# mrps-10, Small ribosomal subunit protein uS10m, Caenorhabditis elegans

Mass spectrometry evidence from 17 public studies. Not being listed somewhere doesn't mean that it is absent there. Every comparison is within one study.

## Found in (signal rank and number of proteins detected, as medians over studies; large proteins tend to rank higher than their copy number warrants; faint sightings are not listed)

* whole organism — rank 1500 of 5100 (3 studies, 1400 to 2500)
* L4 larva — rank 1700 of 6000 (1 study)
* gonad — rank 1200 of 2500 (1 study)
* whole body — rank 1800 of 5200 (6 studies, 1300 to 2300)
* larva — rank 1600 of 3300 (1 study)
* gravid adult — rank 2300 of 3400 (1 study)
* young adult — rank 3200 of 5400 (1 study)
* whole animal — rank 3200 of 5000 (3 studies, 2300 to 3200)

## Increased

* L3 larvae (exiting dauer) vs dauer larvae, in whole daf-2(e1370) mutant Caenorhabditis elegans larvae: 2.9-fold (n=3)

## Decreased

* day 6 vs day 0, wild type, in insoluble protein aggregates from Caenorhabditis elegans: 1.9-fold (n=3)
* day 5 vs day 1 of adulthood, wild type, in whole adult C. elegans worms: 3.1-fold (n=4)
* adult day 12 vs adult day 2, both control RNAi, in whole adult Caenorhabditis elegans worms fed E. coli HT115: 1.6-fold (n=5)

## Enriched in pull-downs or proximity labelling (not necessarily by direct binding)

* UV-crosslinked vs non-crosslinked oligo(dT) capture, wild type, in oligo(dT) pull-downs from young adult wild-type Caenorhabditis elegans worms: quantified only in WT crosslinked (n=2)
* UV-crosslinked vs non-crosslinked oligo(dT) capture, vhl-1(ok161) mutant, in oligo(dT) pull-downs from young adult vhl-1(ok161) mutant Caenorhabditis elegans worms: quantified only in vhl-1 crosslinked (n=2)

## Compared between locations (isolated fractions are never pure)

* gonad vs intestine, single-worm tissue, in Caenorhabditis elegans: 4.5-fold higher (n=6)
* gonad vs intestine, in Caenorhabditis elegans: 3.7-fold higher (n=3)